**Mus musculus Txlng Gamma-taxilin**

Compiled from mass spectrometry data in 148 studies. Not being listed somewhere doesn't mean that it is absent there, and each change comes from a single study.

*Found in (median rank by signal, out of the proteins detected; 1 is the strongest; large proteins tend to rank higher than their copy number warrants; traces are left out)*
hepatocytes  rank 1700 of 5800 (2 studies, 1400 to 1900)
microglia  rank 1800 of 6000 (3 studies, 780 to 2300)
gastruloids  rank 1700 of 5000 (1 study)
mini-oocytes  rank 2100 of 6000 (1 study)
full-grown oocytes  rank 1700 of 4200 (1 study)
morula  rank 2000 of 4300 (2 studies, 1700 to 2300)
spermatocytes  rank 2600 of 7000 (1 study)
late 2-cell embryo  rank 2300 of 5200 (2 studies, 2100 to 2500)
posterior presomitic mesoderm  rank 2800 of 7400 (1 study)
pluripotent stem cells  rank 2700 of 7000 (1 study)
embryonic stem cells  rank 2300 of 5100 (22 studies, middle half 1600 to 2700)
oocytes  rank 2100 of 3900 (3 studies, 1500 to 2700)
late 1-cell embryo  rank 2500 of 5200 (2 studies, 2400 to 2600)
neuroblastoma tumor  rank 3100 of 8200 (2 studies, 2400 to 3900)
MII oocytes  rank 2600 of 5200 (2 studies, 2400 to 2700)
lung fibroblasts  rank 3000 of 7100 (1 study)
activated CD4+ T cells  rank 2500 of 4800 (1 study)
anterior presomitic mesoderm  rank 3200 of 7500 (1 study)
CGR8 cells  rank 2800 of 6000 (1 study)
somites  rank 3200 of 7500 (1 study)
ML-1 cells  rank 3100 of 7000 (1 study)
spermatogonia  rank 3200 of 7300 (1 study)
hematopoietic progenitor cells  rank 3100 of 6600 (1 study)
lymph node T cells  rank 3200 of 7000 (1 study)
kidney  rank 3800 of 8700 (2 studies, 3100 to 4500)
blood progenitor cells  rank 3800 of 8300 (1 study)
liver  rank 3200 of 6000 (35 studies, middle half 2300 to 3800)
Neuro-2a cells  rank 3500 of 7200 (2 studies, 3100 to 4000)
B cells  rank 3500 of 7100 (2 studies, 2400 to 4600)
small intestine  rank 3000 of 5200 (1 study)
Pfa1 cells  rank 2700 of 4100 (1 study)
embryonic fibroblasts  rank 3800 of 7900 (4 studies, 2700 to 4300)
preMegE bone marrow progenitors  rank 2800 of 4200 (1 study)
brown adipose tissue  rank 3400 of 6000 (5 studies, 2800 to 5300)
embryo  rank 3300 of 5400 (2 studies, 2900 to 3600)
spleen  rank 3900 of 7600 (4 studies, 3300 to 5800)
Th2 cells  rank 3800 of 7200 (2 studies, 3700 to 3900)
gonadal adipose tissue  rank 3600 of 6400 (1 study)
preCFU-E bone marrow progenitors  rank 3000 of 4400 (1 study)
NIH-3T3 cells  rank 3800 of 6800 (1 study)
epididymal white adipose tissue  rank 3600 of 6100 (2 studies, 2800 to 4300)
bone marrow inflammatory monocytes  rank 3700 of 6700 (1 study)
MIN6 cells  rank 4200 of 8300 (1 study)
testis  rank 4400 of 8900 (2 studies, 4300 to 4500)
CD4+ T cells  rank 3900 of 7100 (3 studies, 3300 to 4700)
adipose tissue  rank 3800 of 6500 (1 study)
embryo head  rank 4000 of 7400 (1 study)
CD8+ T cells  rank 4100 of 6900 (6 studies, 2900 to 5200)
podocytes  rank 4300 of 7400 (1 study)
retina  rank 4000 of 6100 (2 studies, 2700 to 5300)
thymus  rank 4600 of 8000 (1 study)
brain  rank 5100 of 9400 (3 studies, 5000 to 6000)
bone marrow-derived macrophages  rank 4700 of 7800 (1 study)
activated B cells  rank 4700 of 7800 (2 studies, 4600 to 4800)
Hepa 1-6 cells  rank 4700 of 7800 (1 study)
striatum  rank 4900 of 8300 (2 studies, 4900 to 5000)
peritoneal macrophages  rank 4600 of 6800 (1 study)
kidney tubules  rank 4500 of 6600 (1 study)
lung  rank 4900 of 7900 (4 studies, 1900 to 6000)
IMG microglial cells  rank 5100 of 8300 (1 study)
bone marrow  rank 4900 of 7600 (2 studies, 4000 to 5900)
glomeruli  rank 5600 of 9700 (1 study)
spinal cord stem cell cultures  rank 5100 of 7700 (1 study)
colon epithelial cells  rank 4800 of 6800 (1 study)
round spermatids  rank 4900 of 7000 (1 study)
pancreatic islets  rank 5400 of 8500 (2 studies, 4800 to 5900)
visceral adipose tissue  rank 5600 of 8700 (1 study)
subcutaneous adipose tissue  rank 5600 of 8700 (1 study)
cortical neurons  rank 5600 of 8600 (1 study)
primary neurons  rank 6200 of 9200 (1 study)

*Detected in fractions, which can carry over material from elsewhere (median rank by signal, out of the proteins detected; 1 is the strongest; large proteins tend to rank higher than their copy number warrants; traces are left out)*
embryonic stem cells, nucleus  rank 1700 of 6700 (1 study)

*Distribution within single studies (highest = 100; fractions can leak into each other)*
liver 100, kidney 65, brain 44

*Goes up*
CD19+ B cells sorted from lymph nodes of adult C57BL/6 mice; LPS and IL-4 (24 h) vs naive: 1.7x (n=3)
mouse embryonic stem cells (E14TG2a) differentiated towards epiblast-like cells; 48 h of epiblast-like cell induction vs untreated: 1.8x (n=4)
mouse E14Tg2a embryonic stem cells; 2iL to serum/LIF for 3 days vs 2iL: 1.5x (n=3)
mouse embryonic stem cell-derived gastruloids; 48 h vs 0 h: 1.5x (n=3)
cultured mouse keratinocytes co-cultured with dermal fibroblasts; Foxn1 overexpression vs GFP control, both in normoxia: 2.6x
cultured mouse keratinocytes co-cultured with dermal fibroblasts; Foxn1 overexpression vs GFP control, both in hypoxia: 3.6x
sorted blood reticulocytes of mice; Ube2h conditional knockout (Vav1-Cre) vs wild type: 1.8x (n=3)
sorted blood reticulocytes of mice; Maea conditional knockout (Vav1-Cre) vs wild type: 1.9x (n=2)
sorted male germ cells from mouse testis; round spermatids vs late diplotene spermatocytes: 2.9x (n=3)
sorted male germ cells from mouse testis; zygotene vs leptotene spermatocytes: 1.7x (n=3)
subcutaneous white adipose tissue of male C57BL/6J mice; cold (5 °C) vs thermoneutral (30 °C), 3 weeks: 1.6x (n=5)

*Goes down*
blastocysts from C57BL/6J female x PWK/PhJ male mice, cultured in vitro from 8-cell embryos vs full-grown oocytes of C57BL/6J female mice; blastocyst vs full-grown oocyte: 2.2x (n=2)
decellularized extracellular matrix of colon from mice; DSS colitis day 80 vs healthy: 6.2x (n=5)
female 1.8 XX mouse embryonic stem cells; XO vs XX wild type: 1.5x (n=6)
mouse embryonic stem cell-derived gastruloids; 96 h vs 0 h: 1.5x (n=3)
mouse embryonic stem cell-derived gastruloids; 120 h vs 0 h: 1.6x (n=3)
mouse embryonic stem cell-derived gastruloids; 72 h vs 0 h: 1.5x (n=3)
oocytes isolated from mouse ovaries; postnatal day 5 vs day 2: 1.6x (n=6)
sorted male germ cells from mouse testis; early pachytene vs zygotene spermatocytes: 1.6x (n=3)
sorted male germ cells from mouse testis; early diplotene vs late pachytene spermatocytes: 3.3x (n=3)
spleen of C57BL/6J mice; 4 weeks vs 1 week of age: 1.5x (n=10)

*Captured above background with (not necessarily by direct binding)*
affinity pull-downs from cultured mouse cells; TBK1 pull-down vs GFP alone: 19x (n=8)
benzonase-treated chromatin immunoprecipitates from formaldehyde-crosslinked liver of C57BL/6N mice; BMAL1 pull-down vs IgG control, with benzonase: 3.3x (n=4)

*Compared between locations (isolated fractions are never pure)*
FACS-sorted cells from mouse embryonic stem cell-derived gastruloids; BFP-positive vs reporter-negative cells: 1.6x higher (n=3)
FACS-sorted cells from mouse embryonic stem cell-derived gastruloids; RFP-positive vs reporter-negative cells: 1.7x lower (n=3)
Mus musculus; kidney vs brain: 1.5x higher (n=2)
Mus musculus nuclear extract; kidney vs liver, ZT4: 2.1x lower (n=3)
Mus musculus nuclear extract; kidney vs liver, ZT7: 2x lower (n=3)
Mus musculus; liver vs brain: 2.3x higher (n=2)
Mus musculus nuclear extract; lung vs liver, ZT7: 2.6x lower (n=3)

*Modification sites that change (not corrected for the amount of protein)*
S79 phosphorylation (Q8BHN1): mouse 3T3-L1 adipocytes differentiated in culture; dexamethasone vs untreated, both insulin-stimulated: 2.1x higher (n=4)
S79 phosphorylation (Q8BHN1): mouse 3T3-L1 adipocytes differentiated in culture; dexamethasone vs untreated, both unstimulated: 2x higher (n=4)
S79 phosphorylation (Q8BHN1): Erk1-knockout, Erk2-null mouse embryonic stem cells expressing analogue-sensitive Erk2 Q103A and inducible cRAF-ErT2; 4OHT induction of cRAF-ErT2 (2 h) vs non-induced, both with DMSO: 2.6x higher (n=3)
S79 phosphorylation (Q8BHN1): Erk1-knockout, Erk2-null mouse embryonic stem cells expressing analogue-sensitive Erk2 Q103A and inducible cRAF-ErT2; 1-NM-PP1 vs DMSO pretreatment, both with 4OHT induction: 2x lower (n=3)
S79 phosphorylation (Q8BHN1): liver of mice; long-acting glucagon analogue vs vehicle, chow diet: 3.3x higher (n=4)
S79 phosphorylation (Q8BHN1): liver of mice; long-acting glucagon analogue vs vehicle, wild type on high-fat diet: 3.6x higher (n=4)
S79 phosphorylation (Q8BHN1): quiescent primary lung fibroblasts from mice, grown to confluence in culture; 450 mOsm/l medium vs 350 mOsm/l control, both at 37 °C: 1.6x higher (n=2)
S79 phosphorylation (Q8BHN1): muscle bundles of mice; compound 258 (2 h) vs vehicle (2 h): 3.4x higher (n=5)
S79 phosphorylation (Q8BHN1): muscle bundles of mice; compound 258 (30 min) vs vehicle (30 min): 2.8x higher (n=5)